# Homo sapiens Q6ZSR9 (Uncharacterized protein FLJ45252) (entries 1 to 176 of 353)

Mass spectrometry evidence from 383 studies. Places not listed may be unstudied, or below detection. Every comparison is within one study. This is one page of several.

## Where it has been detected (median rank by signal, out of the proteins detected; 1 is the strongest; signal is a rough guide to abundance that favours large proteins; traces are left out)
  colon cancer cells; rank 530 of 6100 (1 study)
  aortic smooth muscle cells; rank 1200 of 5300 (1 study)
  SNU-387 cells; rank 1300 of 6300 (2 studies, 430 to 2200)
  CD4+ T cells; rank 1200 of 5300 (2 studies, 1200 to 1300)
  liver endothelial cells; rank 1600 of 8400 (1 study)
  CD3+ T cells; rank 1100 of 3100 (1 study)
  cardiac endothelial cells; rank 1800 of 8400 (1 study)
  blood outgrowth endothelial cells; rank 1900 of 8300 (1 study)
  trophoblast stem cells; rank 1500 of 5200 (2 studies)
  iPSC-derived endothelial cells; rank 1700 of 6700 (1 study)
  kidney endothelial cells; rank 2000 of 8500 (1 study)
  lung endothelial cells; rank 2000 of 8500 (1 study)
  BeWo b30 cells; rank 1400 of 4000 (1 study)
  conventional CD4+ T cells; rank 1200 of 3000 (1 study)
  skin fibroblasts; rank 1400 of 4300 (4 studies, 1100 to 2700)
  brain endothelial cells; rank 2100 of 8500 (1 study)
  KURAMOCHI cells; rank 1600 of 5100 (1 study)
  dermal fibroblasts; rank 1700 of 5800 (6 studies, 1500 to 3000)
  glioblastoma cells; rank 2100 of 8700 (2 studies, 1600 to 2600)
  regulatory T cells; rank 1300 of 3100 (1 study)
  endothelial colony forming cells; rank 2200 of 8300 (1 study)
  SaOS-2 cells; rank 2000 of 7000 (1 study)
  CD4+CCR6+ T cells; rank 1700 of 5000 (1 study)
  placenta barrier model; rank 2100 of 7000 (1 study)
  cholangiocytes; rank 2100 of 7500 (1 study)
  ABC-1 cells; rank 1400 of 3300 (1 study)
  HUVEC; rank 1900 of 6000 (5 studies, 1000 to 2600)
  brain microvascular endothelial cells; rank 2000 of 5900 (2 studies, 1700 to 2200)
  HFFF-TERT fibroblasts (Homo sapiens with Human betaherpesvirus 5); rank 2100 of 7000 (2 studies, 2000 to 2200)
  U-87 MG cells; rank 1900 of 5700 (2 studies, 1800 to 2000)
  CaOV3 cells; rank 1800 of 5000 (1 study)
  CD8+ T cells; rank 1300 of 2400 (2 studies, 1100 to 1400)
  SCC13 cells; rank 1700 of 4400 (1 study)
  iPSC-derived astrocytes; rank 2200 of 6900 (2 studies, 1600 to 2700)
  HPAC cells; rank 2000 of 6100 (1 study)
  LPS141 cells; rank 2100 of 6600 (1 study)
  monocyte-derived macrophages; rank 2000 of 5800 (3 studies, 1900 to 2200)
  MRC-5 cells; rank 1600 of 3500 (1 study)
  skeletal muscle myotubes; rank 1600 of 3400 (2 studies, 1500 to 1600)
  umbilical vein endothelial cells; rank 2100 of 5900 (2 studies, 770 to 3400)
  RCC4 cells; rank 2200 of 6300 (1 study)
  OVSAHO cells; rank 1900 of 5000 (1 study)
  meibomian gland carcinoma cells; rank 1700 of 3800 (1 study)
  aortic endothelial cells; rank 2200 of 6100 (2 studies, 1800 to 2600)
  dermal microvascular endothelial cells; rank 2200 of 6500 (1 study)
  Panc-1 cells; rank 2300 of 6600 (5 studies, 1800 to 3300)
  cardiac organoids; rank 1700 of 3900 (1 study)
  THP-1 macrophages; rank 2000 of 4800 (6 studies, 1800 to 2500)
  lymphoma cell lines; rank 2700 of 9100 (1 study)
  Panc 10.05 cells; rank 2100 of 5500 (1 study)
  coronary artery endothelial cells; rank 2000 of 4800 (1 study)
  circulating osteoprogenitor cells; rank 1500 of 2900 (1 study)
  pleura; rank 2200 of 5500 (1 study)
  mesenchymal stem cells; rank 2400 of 6900 (2 studies, 2400 to 2500)
  THP-1 cells; rank 2000 of 4400 (10 studies, middle half 1700 to 2300)
  LX-2 cells; rank 2600 of 7300 (2 studies, 1900 to 3200)
  SK-N-BE(2) cells; rank 2700 of 7600 (1 study)
  cultured breast cell line; rank 2600 of 6900 (1 study)
  T cells; rank 1900 of 3500 (4 studies, 1100 to 2000)
  NCI-H292 cells; rank 2500 of 6000 (1 study)
  spleen; rank 1800 of 3200 (1 study)
  PC-3 cells; rank 2400 of 5500 (4 studies, 2000 to 2900)
  luminal progenitor cells; rank 2500 of 5800 (1 study)
  fibroblasts; rank 2700 of 6800 (5 studies, 2300 to 4900)
  melanoma tumor; rank 1700 of 2700 (1 study)
  ES-2 cells; rank 2300 of 4800 (1 study)
  cardiac fibroblasts; rank 2100 of 3900 (1 study)
  iPSC-derived midbrain progenitor cells; rank 2700 of 6700 (1 study)
  pancreatic cancer cell lines; rank 2000 of 3500 (1 study)
  hTERT RPE-1 cells; rank 3000 of 7800 (2 studies, 2700 to 3300)
  tumor; rank 2700 of 6200 (1 study)
  DU145 cells; rank 2700 of 6200 (2 studies, 1800 to 3500)
  breast tumor; rank 2400 of 4900 (1 study)
  bone marrow mesenchymal progenitor cells; rank 2000 of 3500 (1 study)
  MDA-MB-468 cells; rank 3600 of 11000 (1 study)
  H1299 cells; rank 3000 of 7300 (3 studies, 2000 to 3500)
  MV4-11 cells; rank 3000 of 7000 (2 studies, 2400 to 3500)
  left ventricle; rank 2900 of 6700 (2 studies, 2700 to 3000)
  head and neck squamous cell carcinoma tumor; rank 3400 of 9200 (1 study)
  intestinal organoid monolayers (Homo sapiens with microbial community); rank 2800 of 6300 (1 study)
  pancreatic islets; rank 3000 of 6900 (1 study)
  NIH:OVCAR-3 cells; rank 2500 of 4900 (1 study)
  IGROV1 cells; rank 2600 of 5200 (1 study)
  fibroblasts (Homo sapiens with Murine respirovirus); rank 3100 of 7300 (1 study)
  mesangial cells; rank 3000 of 6800 (1 study)
  iPSC-derived macrophages; rank 3100 of 7200 (2 studies, 1600 to 4500)
  urothelial cells (Homo sapiens with BK polyomavirus); rank 3100 of 7500 (1 study)
  SW1990 cells; rank 3000 of 7000 (1 study)
  myoblasts; rank 2100 of 3400 (1 study)
  MIA PaCa-2 cells; rank 3000 of 6800 (3 studies, 2400 to 4000)
  skin organoid epidermis; rank 3100 of 7100 (1 study)
  endothelial cells; rank 2400 of 4300 (1 study)
  urothelial cells; rank 3200 of 7500 (1 study)
  SUM159PT cells; rank 2800 of 5800 (2 studies, 2600 to 3000)
  HaCaT cells (Homo sapiens with Human alphaherpesvirus 1); rank 2800 of 5800 (1 study)
  granulosa cells; rank 2800 of 5700 (1 study)
  blood neutrophils; rank 2400 of 4200 (4 studies, 1800 to 3400)
  myoblasts (Homo sapiens with Zika virus); rank 2200 of 3300 (1 study)
  22Rv1 cells; rank 3100 of 6700 (3 studies, 2600 to 3400)
  HFF-1 cells; rank 2600 of 4700 (2 studies, 2500 to 2600)
  keratinocytes; rank 2500 of 4300 (3 studies, 2000 to 2800)
  A-498 cells; rank 2700 of 5300 (2 studies, 2000 to 3500)
  THP-1 cells (Homo sapiens with Mycobacterium marinum); rank 2100 of 3100 (1 study)
  leukemic stem/progenitor cells; rank 3400 of 7800 (1 study)
  HaCaT cells; rank 2900 of 5800 (1 study)
  cerebral organoids; rank 3100 of 6800 (3 studies, 2400 to 4500)
  low-grade serous ovarian carcinoma cell lines; rank 2800 of 5500 (1 study)
  AsPC-1 cells; rank 2800 of 5300 (2 studies, 2500 to 3100)
  A1847 cells; rank 2600 of 4400 (1 study)
  LNCaP cells; rank 2700 of 5000 (4 studies, 670 to 3400)
  U2OS cells; rank 3100 of 6400 (6 studies, 1600 to 4700)
  SNU-423 cells; rank 3200 of 6600 (1 study)
  adrenal gland; rank 2700 of 4900 (2 studies, 1600 to 3900)
  SK-MEL-28 cells; rank 4100 of 11000 (1 study)
  U1 cells (Homo sapiens with Human immunodeficiency virus 1); rank 3100 of 6400 (1 study)
  SK-OV-3 cells; rank 2700 of 4800 (3 studies, 1600 to 3300)
  ALL-SIL cells; rank 2200 of 3300 (1 study)
  endometrium; rank 2500 of 4000 (1 study)
  articular chondrocytes; rank 3300 of 7200 (1 study)
  MDA-MB-231 cells; rank 3100 of 6300 (12 studies, middle half 2900 to 4200)
  H441 cells; rank 3500 of 7700 (2 studies)
  SK-MEL-239 cells; rank 2700 of 4700 (1 study)
  medulloblastoma; rank 3300 of 7200 (1 study)
  RERF-LC-KJ cells; rank 2200 of 3300 (1 study)
  U937 cells; rank 3200 of 6400 (3 studies, 1500 to 4600)
  ECRF24 cells; rank 2300 of 3300 (1 study)
  HMEC-1 cells; rank 2300 of 3300 (1 study)
  1BR3-hTERT cells; rank 3400 of 7400 (1 study)
  diffuse intrinsic pontine glioma cells; rank 2500 of 4100 (1 study)
  myocardium; rank 3100 of 6000 (1 study)
  melanoma cells; rank 3400 of 7400 (1 study)
  NCI-H2030 cells; rank 3000 of 5600 (2 studies, 2800 to 3200)
  CD8+ CAR-T cells; rank 3200 of 6400 (1 study)
  glioma stem cells; rank 3700 of 8500 (2 studies, 3500 to 4000)
  renal proximal tubular epithelial cells (Homo sapiens with BK polyomavirus); rank 3500 of 7500 (1 study)
  choroid plexus organoids; rank 3200 of 6300 (1 study)
  A375 cells; rank 3500 of 7400 (4 studies, 2900 to 4100)
  Ishikawa cells; rank 3300 of 6800 (1 study)
  kidney cortex; rank 3200 of 6200 (1 study)
  exocrine pancreas; rank 3100 of 5800 (2 studies, 2700 to 3500)
  bronchial epithelial cells (Homo sapiens with Severe acute respiratory syndrome-related coronavirus); rank 3000 of 5400 (1 study)
  Huh7 cells; rank 3700 of 8200 (5 studies, 2300 to 5000)
  microglia; rank 3500 of 7200 (1 study)
  renal proximal tubular epithelial cells; rank 3500 of 7500 (1 study)
  WM239A cells; rank 3500 of 7200 (1 study)
  HLE-B3 cells; rank 2800 of 4600 (1 study)
  Hep3B2.1-7 cells; rank 3300 of 6600 (1 study)
  JHOC-5 cells; rank 3400 of 6900 (2 studies, 2600 to 4300)
  CCRF-CEM cells; rank 2500 of 3600 (1 study)
  prostate cancer cells; rank 4100 of 9600 (1 study)
  HFF-1 cells (Homo sapiens with Human betaherpesvirus 5); rank 3000 of 5100 (1 study)
  kidney tubulointerstitium; rank 3400 of 6800 (1 study)
  colorectal tumor; rank 3800 of 8000 (2 studies, 2900 to 4600)
  A549 cells; rank 3500 of 7100 (12 studies, middle half 3100 to 3900)
  pancreatic neuroendocrine neoplasm; rank 3500 of 7000 (1 study)
  AGS cells; rank 3400 of 6400 (2 studies, 3200 to 3600)
  kidney; rank 2800 of 4200 (4 studies, 1300 to 3200)
  fibroblasts (Homo sapiens with human cytomegalovirus); rank 3500 of 6600 (1 study)
  bronchial epithelial cells (Homo sapiens with Severe acute respiratory syndrome coronavirus 2); rank 3100 of 5400 (1 study)
  SK-MEL-2 cells; rank 3500 of 6600 (1 study)
  OCI-AML3 cells; rank 2800 of 4300 (3 studies, 2600 to 4100)
  HepG2 cells; rank 3700 of 7400 (8 studies, middle half 3100 to 4200)
  Calu-3 cells (Homo sapiens with Severe acute respiratory syndrome coronavirus 2); rank 3300 of 5700 (2 studies, 2700 to 3800)
  HMy2.C1R cells; rank 3800 of 7700 (1 study)
  KMS-34 cells; rank 2900 of 4700 (1 study)
  ovarian tumor; rank 4100 of 8900 (1 study)
  kidney tubules; rank 3100 of 5000 (1 study)
  NB1 cells; rank 3600 of 6700 (1 study)
  HEK293T cells; rank 3700 of 7000 (9 studies, middle half 3300 to 4200)
  HT-1080 cells; rank 4000 of 8200 (1 study)
  cancer-associated fibroblasts; rank 3600 of 6700 (2 studies, 2800 to 4400)
  SK-MEL-147 cells; rank 4000 of 8000 (1 study)
  myotubes; rank 3100 of 4800 (1 study)
  OVCAR-8 cells; rank 3500 of 6300 (2 studies, 3400 to 3700)
  Mono-Mac-6 cells; rank 3400 of 6000 (1 study)
  bronchial epithelial cells; rank 3300 of 5500 (1 study)